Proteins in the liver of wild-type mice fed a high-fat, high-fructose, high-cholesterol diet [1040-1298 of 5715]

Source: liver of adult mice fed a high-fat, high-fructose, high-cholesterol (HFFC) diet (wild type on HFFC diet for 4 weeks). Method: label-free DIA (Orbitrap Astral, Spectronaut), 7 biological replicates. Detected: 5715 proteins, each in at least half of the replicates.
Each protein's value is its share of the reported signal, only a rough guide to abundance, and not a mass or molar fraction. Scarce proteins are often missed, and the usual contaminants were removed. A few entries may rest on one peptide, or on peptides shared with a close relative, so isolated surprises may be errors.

- Nat2, Arylamine N-acetyltransferase 2 — 0.013%
- Hnrnpab, Heterogeneous nuclear ribonucleoprotein A/B — 0.013%
- Eloc, Elongin-C — 0.013%
- Calu, Calumenin — 0.013%
- Ndufb6, NADH dehydrogenase [ubiquinone] 1 beta subcomplex subunit 6 — 0.013%
- Ugt2b35, UDP-glucuronosyltransferase — 0.013%
- Epb41, Protein 4.1 — 0.013%
- Ctsa, Lysosomal protective protein — 0.013%
- Get3, ATPase GET3 — 0.013%
- Uggt1, UDP-glucose:glycoprotein glucosyltransferase 1 — 0.013%
- Urad, 2-oxo-4-hydroxy-4-carboxy-5-ureidoimidazoline decarboxylase — 0.013%
- Eif3k, Eukaryotic translation initiation factor 3 subunit K — 0.013%
- Spcs2, Signal peptidase complex subunit 2 — 0.013%
- Nars1, Asparagine--tRNA ligase, cytoplasmic — 0.013%
- Adgrl2, Adhesion G protein-coupled receptor L2 — 0.013%
- Rp1, Oxygen-regulated protein 1 — 0.013%
- Ndufv1, NADH dehydrogenase [ubiquinone] flavoprotein 1, mitochondrial — 0.013%
- Dnaja3, DnaJ homolog subfamily A member 3, mitochondrial — 0.013%
- Scarb2, Lysosome membrane protein 2 — 0.013%
- Ptbp1, Polypyrimidine tract-binding protein 1 — 0.013%
- Sec24c, SEC24 homolog C, COPII coat complex component — 0.013%
- RTRAF, RNA transcription, translation and transport factor protein — 0.013%
- Fkbp11, Peptidyl-prolyl cis-trans isomerase FKBP11 — 0.013%
- Aox1, Aldehyde oxidase 1 — 0.013%
- Naxd, ATP-dependent (S)-NAD(P)H-hydrate dehydratase — 0.013%
- Sec11a, Signal peptidase complex catalytic subunit SEC11A — 0.012%
- Iah1, Isoamyl acetate-hydrolyzing esterase 1 homolog — 0.012%
- Serpina1e, Alpha-1-antitrypsin 1-5 — 0.012%
- Srp68, Signal recognition particle subunit SRP68 — 0.012%
- Sepsecs, O-phosphoseryl-tRNA(Sec) selenium transferase — 0.012%
- Col6a3, Collagen, type VI, alpha 3 — 0.012%
- Tmed4, Transmembrane emp24 domain-containing protein 4 — 0.012%
- Pdhx, Pyruvate dehydrogenase protein X component, mitochondrial — 0.012%
- Cops4, COP9 signalosome complex subunit 4 — 0.012%
- Ide, Insulin-degrading enzyme — 0.012%
- Psmd12, 26S proteasome non-ATPase regulatory subunit 12 — 0.012%
- Stat1, Signal transducer and activator of transcription 1 — 0.012%
- Fech, Ferrochelatase, mitochondrial — 0.012%
- H2ax, Histone H2AX — 0.012%
- Apoo, MICOS complex subunit Mic26 — 0.012%
- Ociad1, OCIA domain-containing protein 1 — 0.012%
- Rpl21, Large ribosomal subunit protein eL21 — 0.012%
- Hdhd3, Haloacid dehalogenase-like hydrolase domain-containing protein 3 — 0.012%
- Acss2, Acetyl-coenzyme A synthetase, cytoplasmic — 0.012%
- Add3, Gamma-adducin — 0.012%
- Dpp3, Dipeptidyl peptidase 3 — 0.012%
- Gpt2, Alanine aminotransferase 2 — 0.012%
- F2, Prothrombin — 0.012%
- Srsf7, Serine/arginine-rich splicing factor 7 — 0.012%
- Ppp1r7, Protein phosphatase 1 regulatory subunit 7 — 0.012%
- Acad8, Isobutyryl-CoA dehydrogenase, mitochondrial — 0.012%
- Rps17, Small ribosomal subunit protein eS17 — 0.012%
- Pitpnb, Phosphatidylinositol transfer protein beta isoform — 0.012%
- Coa3, Cytochrome c oxidase assembly factor 3 homolog, mitochondrial — 0.012%
- Slc4a1, Band 3 anion transport protein — 0.012%
- Macrod1, ADP-ribose glycohydrolase MACROD1 — 0.012%
- Cox6a1, Cytochrome c oxidase subunit 6A1, mitochondrial — 0.012%
- Cfh, Complement factor H — 0.012%
- Chpt1, Cholinephosphotransferase 1 — 0.012%
- Fam136a, Protein FAM136A — 0.012%
- Napa, Alpha-soluble NSF attachment protein — 0.012%
- Capza1, F-actin-capping protein subunit alpha-1 — 0.012%
- Srp72, Signal recognition particle subunit SRP72 — 0.012%
- Sri, Sorcin — 0.012%
- Samhd1, Deoxynucleoside triphosphate triphosphohydrolase SAMHD1 — 0.012%
- Cldn3, Claudin-3 — 0.012%
- Elavl1, ELAV-like protein 1 — 0.012%
- Sars1, Serine--tRNA ligase, cytoplasmic — 0.012%
- Dpp7, Dipeptidyl peptidase 2 — 0.012%
- Ido2, Indoleamine 2,3-dioxygenase 2 — 0.012%
- Sfpq, Splicing factor, proline- and glutamine-rich — 0.012%
- Mri1, Methylthioribose-1-phosphate isomerase — 0.012%
- Psmd5, 26S proteasome non-ATPase regulatory subunit 5 — 0.012%
- Atp6v1b2, V-type proton ATPase subunit B, brain isoform — 0.012%
- L2hgdh, L-2-hydroxyglutarate dehydrogenase, mitochondrial — 0.012%
- Lum, Lumican — 0.011%
- Eif3i, Eukaryotic translation initiation factor 3 subunit I — 0.011%
- Cap1, Adenylyl cyclase-associated protein 1 — 0.011%
- Actn1, Alpha-actinin-1 — 0.011%
- Hsd3b7, 3 beta-hydroxysteroid dehydrogenase type 7 — 0.011%
- Arl8b, ADP-ribosylation factor-like protein 8B — 0.011%
- Msn, Moesin — 0.011%
- Tpmt, Thiopurine S-methyltransferase — 0.011%
- Cenpv, Centromere protein V — 0.011%
- Sts, Steryl-sulfatase — 0.011%
- Ndufb9, NADH dehydrogenase [ubiquinone] 1 beta subcomplex subunit 9 — 0.011%
- Tmem109, Voltage-gated monoatomic cation channel TMEM109 — 0.011%
- Mia2, Melanoma inhibitory activity protein 2 — 0.011%
- Psmd8, 26S proteasome non-ATPase regulatory subunit 8 — 0.011%
- Eva1a, Protein eva-1 homolog A — 0.011%
- Rab1a, Ras-related protein Rab-1A — 0.011%
- Eif3h, Eukaryotic translation initiation factor 3 subunit H — 0.011%
- Col14a1, Collagen alpha-1(XIV) chain — 0.011%
- Rps15, Small ribosomal subunit protein uS19 — 0.011%
- Mpdu1, Mannose-P-dolichol utilization defect 1 protein — 0.011%
- Abca7, ATP-binding cassette sub-family A member 7 — 0.011%
- Tbc1d15, TBC1 domain family member 15 — 0.011%
- Ctnnb1, Catenin beta-1 — 0.011%
- Fam50a, Protein FAM50A — 0.011%
- Trim28, Transcription intermediary factor 1-beta — 0.011%
- Rab10, Ras-related protein Rab-10 — 0.011%
- Rpl10, Large ribosomal subunit protein uL16 — 0.011%
- Pgghg, Protein-glucosylgalactosylhydroxylysine glucosidase — 0.011%
- Clic1, Chloride intracellular channel protein 1 — 0.011%
- Opa1, Dynamin-like GTPase OPA1, mitochondrial — 0.011%
- Gstt2, Glutathione S-transferase theta-2 — 0.011%
- Entpd5, Ectonucleoside triphosphate diphosphohydrolase 5 — 0.011%
- Septin2, Septin-2 — 0.011%
- Hykk, Hydroxylysine kinase — 0.011%
- Steap4, Metalloreductase STEAP4 — 0.011%
- Impdh2, Inosine-5'-monophosphate dehydrogenase 2 — 0.011%
- Echdc1, Ethylmalonyl-CoA decarboxylase — 0.011%
- Fgd1, FYVE, RhoGEF and PH domain-containing protein 1 — 0.011%
- Arhgdia, Rho GDP-dissociation inhibitor 1 — 0.011%
- Fat1, FAT atypical cadherin 1 — 0.011%
- Stbd1, Starch-binding domain-containing protein 1 — 0.011%
- Retsat, All-trans-retinol 13,14-reductase — 0.011%
- Abcc6, ATP-binding cassette sub-family C member 6 — 0.011%
- Nploc4, Nuclear protein localization protein 4 homolog — 0.011%
- Nmt1, Glycylpeptide N-tetradecanoyltransferase 1 — 0.011%
- Snrpd3, Small nuclear ribonucleoprotein Sm D3 — 0.011%
- Sptbn1, Spectrin beta chain, non-erythrocytic 1 — 0.011%
- Tmx1, Thioredoxin-related transmembrane protein 1 — 0.011%
- Tpm1, Tropomyosin alpha-1 chain — 0.011%
- Thnsl2, Threonine synthase-like 2 — 0.011%
- Selenoo, Protein adenylyltransferase SelO, mitochondrial — 0.011%
- Capza2, F-actin-capping protein subunit alpha-2 — 0.011%
- Hsph1, Heat shock protein 105 kDa — 0.011%
- Picalm, Phosphatidylinositol-binding clathrin assembly protein — 0.011%
- Man2b1, Lysosomal alpha-mannosidase — 0.011%
- Mocs3, Adenylyltransferase and sulfurtransferase MOCS3 — 0.011%
- Cyp4a30b, Cytochrome P450, family 4, subfamily a, polypeptide 30b — 0.011%
- Fis1, Mitochondrial fission 1 protein — 0.011%
- Pi4ka, Phosphatidylinositol 4-kinase alpha — 0.011%
- Psmb8, Proteasome subunit beta type-8 — 0.011%
- FAM120A, Constitutive coactivator of PPAR-gamma-like protein 1 — 0.011%
- Ap2a2, AP-2 complex subunit alpha-2 — 0.011%
- Sub1, Activated RNA polymerase II transcriptional coactivator p15 — 0.011%
- Spcs3, Signal peptidase complex subunit 3 — 0.011%
- Vtn, Vitronectin — 0.011%
- Pigr, Polymeric immunoglobulin receptor — 0.011%
- Cox20, Cytochrome c oxidase assembly protein COX20, mitochondrial — 0.011%
- Ctss, Cathepsin S — 0.01%
- Ptges3, Prostaglandin E synthase 3 — 0.01%
- Blvra, Biliverdin reductase A — 0.01%
- Scarb1, Scavenger receptor class B member 1 — 0.01%
- Cyp2d10, Cytochrome P450 2D10 — 0.01%
- Rmdn1, Regulator of microtubule dynamics protein 1 — 0.01%
- Snu13, NHP2-like protein 1 — 0.01%
- Trerf1, Transcriptional-regulating factor 1 — 0.01%
- Mtch2, Mitochondrial carrier homolog 2 — 0.01%
- Rab5b, Ras-related protein Rab-5B — 0.01%
- Sorbs2, Sorbin and SH3 domain-containing protein 2 — 0.01%
- Tma7, Translation machinery-associated protein 7 — 0.01%
- Gstt3, Glutathione S-transferase theta-3 — 0.01%
- Csde1, Cold shock domain-containing protein E1 — 0.01%
- Timm8b, Mitochondrial import inner membrane translocase subunit Tim8 B — 0.01%
- Glyctk, Glycerate kinase — 0.01%
- Pdlim1, PDZ and LIM domain protein 1 — 0.01%
- Cyp8b1, 7-alpha-hydroxycholest-4-en-3-one 12-alpha-hydroxylase — 0.01%
- Akr1b1, Aldo-keto reductase family 1 member B1 — 0.01%
- Ahsg, Alpha-2-HS-glycoprotein — 0.01%
- S100a13, Protein S100-A13 — 0.01%
- Erp29, Endoplasmic reticulum resident protein 29 — 0.01%
- Mien1, Migration and invasion enhancer 1 — 0.01%
- Snx3, Sorting nexin-3 — 0.01%
- Mavs, Mitochondrial antiviral-signaling protein — 0.01%
- Akr1e2, 1,5-anhydro-D-fructose reductase — 0.01%
- Ccs, Copper chaperone for superoxide dismutase — 0.01%
- Timm9, Mitochondrial import inner membrane translocase subunit Tim9 — 0.01%
- Isg15, Ubiquitin-like protein ISG15 — 0.01%
- Kng1, Kininogen-1 — 0.01%
- Arfgap2, ADP-ribosylation factor GTPase-activating protein 2 — 0.01%
- Snrnp70, U1 small nuclear ribonucleoprotein 70 kDa — 0.01%
- Hspa1b/Hspa1a, Heat shock 70 kDa protein 1B — 0.01%
- Eif3e, Eukaryotic translation initiation factor 3 subunit E — 0.01%
- Ncln, BOS complex subunit NCLN — 0.01%
- Arhgef17, Rho guanine nucleotide exchange factor 17 — 0.01%
- Tecr, Very-long-chain enoyl-CoA reductase — 0.01%
- Aldh16a1, Aldehyde dehydrogenase family 16 member A1 — 0.01%
- Rab9a, Ras-related protein Rab-9A — 0.01%
- Vamp8, Vesicle-associated membrane protein 8 — 0.01%
- Myo1b, Unconventional myosin-Ib — 0.01%
- Anxa11, Annexin A11 — 0.01%
- Dynll2, Dynein light chain 2, cytoplasmic — 0.01%
- Trappc3, Trafficking protein particle complex subunit 3 — 0.01%
- Apmap, Adipocyte plasma membrane-associated protein — 0.01%
- Rnpep, Aminopeptidase B — 0.01%
- Fbl, rRNA 2'-O-methyltransferase fibrillarin — 0.01%
- Npepl1, Probable aminopeptidase NPEPL1 — 0.01%
- Lrp1, Prolow-density lipoprotein receptor-related protein 1 — 0.01%
- Psmd6, 26S proteasome non-ATPase regulatory subunit 6 — 0.0099%
- Lrpap1, Alpha-2-macroglobulin receptor-associated protein — 0.0099%
- Sarnp, SAP domain-containing ribonucleoprotein — 0.0099%
- Gm2a, Ganglioside GM2 activator — 0.0099%
- Cisd2, CDGSH iron-sulfur domain-containing protein 2 — 0.0099%
- Dffb, DNA fragmentation factor subunit beta — 0.0099%
- Ighg2b, Immunoglobulin heavy constant gamma 2B — 0.0099%
- Dhx9, ATP-dependent RNA helicase A — 0.0099%
- Phyhd1, Phytanoyl-CoA dioxygenase domain-containing protein 1 — 0.0099%
- Slc16a1, Monocarboxylate transporter 1 — 0.0099%
- Gsdmd, Gasdermin-D — 0.0098%
- Marcks, Myristoylated alanine-rich C-kinase substrate — 0.0098%
- Adh4, All-trans-retinol dehydrogenase [NAD(+)] ADH4 — 0.0098%
- Coq6, Ubiquinone biosynthesis monooxygenase COQ6, mitochondrial — 0.0098%
- Twf1, Twinfilin-1 — 0.0098%
- Eif3f, Eukaryotic translation initiation factor 3 subunit F — 0.0098%
- Clint1, Clathrin interactor 1 — 0.0098%
- Cbr4, 3-oxoacyl-[acyl-carrier-protein] reductase — 0.0098%
- Agpat3, 1-acyl-sn-glycerol-3-phosphate acyltransferase gamma — 0.0098%
- Clpp, ATP-dependent Clp protease proteolytic subunit, mitochondrial — 0.0098%
- Ufc1, Ubiquitin-fold modifier-conjugating enzyme 1 — 0.0097%
- Man1a1, Mannosyl-oligosaccharide 1,2-alpha-mannosidase IA — 0.0097%
- S100a1, Protein S100-A1 — 0.0097%
- Kif13b, Kinesin family member 13B — 0.0097%
- Gps1, COP9 signalosome complex subunit 1 — 0.0097%
- Nat8f1, N-acetyltransferase 8F1 — 0.0096%
- Pycr3, Pyrroline-5-carboxylate reductase 3 — 0.0096%
- Acot1, Acyl-coenzyme A thioesterase 1 — 0.0096%
- Sgo2b, Shugoshin 2B — 0.0096%
- Psmb3, Proteasome subunit beta type-3 — 0.0096%
- Ugt3a1, UDP-glucuronosyltransferase 3A1 — 0.0096%
- Tmco1, Calcium load-activated calcium channel — 0.0096%
- Rars1, Arginine--tRNA ligase, cytoplasmic — 0.0096%
- Trim30b, Tripartite motif-containing 30B — 0.0096%
- Cfap69, Cilia- and flagella-associated protein 69 — 0.0096%
- Cp, Ceruloplasmin — 0.0096%
- Anpep, Aminopeptidase N — 0.0096%
- Synj2bp, Synaptojanin-2-binding protein — 0.0096%
- Cars1, Cysteine--tRNA ligase, cytoplasmic — 0.0096%
- Ppm1a, Protein phosphatase 1A — 0.0095%
- Arfip1, Arfaptin-1 — 0.0095%
- Dbnl, Drebrin-like protein — 0.0095%
- Gorasp2, Golgi reassembly-stacking protein 2 — 0.0095%
- Zfp947, Predicted gene, EG210853 — 0.0095%
- Atp6v1g1, V-type proton ATPase subunit G 1 — 0.0095%
- Pxmp4, Peroxisomal membrane protein 4 — 0.0095%
- Nudc, Nuclear migration protein nudC — 0.0095%
- Rpl35a, Large ribosomal subunit protein eL33 — 0.0095%
- Ddc, Aromatic-L-amino-acid decarboxylase — 0.0095%
- Nln, Neurolysin, mitochondrial — 0.0095%
- Coro1b, Coronin-1B — 0.0095%
- Nop56, Nucleolar protein 56 — 0.0095%
- Bgn, Biglycan — 0.0095%
- Eif4e, Eukaryotic translation initiation factor 4E — 0.0095%
- Pabpc1, Polyadenylate-binding protein 1 — 0.0094%
- Alcam, CD166 antigen — 0.0094%
- Npepps, Puromycin-sensitive aminopeptidase — 0.0094%
- Emc2, ER membrane protein complex subunit 2 — 0.0094%
- Dynlrb1, Dynein light chain roadblock-type 1 — 0.0094%
- Rpl36, Large ribosomal subunit protein eL36 — 0.0094%
- Gpd1l, Glycerol-3-phosphate dehydrogenase 1-like protein — 0.0094%
- H1-2, Histone H1.2 — 0.0094%
- Ndufa12, NADH dehydrogenase [ubiquinone] 1 alpha subcomplex subunit 12 — 0.0094%
- Blmh, Bleomycin hydrolase — 0.0094%
- Ces2g, Carboxylic ester hydrolase — 0.0094%
- Txn2, Thioredoxin, mitochondrial — 0.0094%
- Nudt19, Acyl-coenzyme A diphosphatase NUDT19 — 0.0094%
- Dync1i2, Cytoplasmic dynein 1 intermediate chain 2 — 0.0093%